## Schizosaccharomyces pombe sec28 (Probable coatomer subunit epsilon)

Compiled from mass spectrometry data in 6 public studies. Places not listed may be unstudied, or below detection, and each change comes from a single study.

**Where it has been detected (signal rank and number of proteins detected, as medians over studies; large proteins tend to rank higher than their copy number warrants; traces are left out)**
- cultured cells [no. 730 of 2400 (4 studies, 560 to 1300)]

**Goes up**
- phosphate starvation for 12 h vs phosphate-replete medium [culture medium of Schizosaccharomyces pombe cells grown in defined synthetic medium for 12 h]: 4.7x (n=3)

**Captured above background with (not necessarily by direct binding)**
- Hap2-GFP pull-down vs untagged control [anti-GFP pull-downs from fission yeast cells]: quantified only in Hap2-GFP bait (n=3)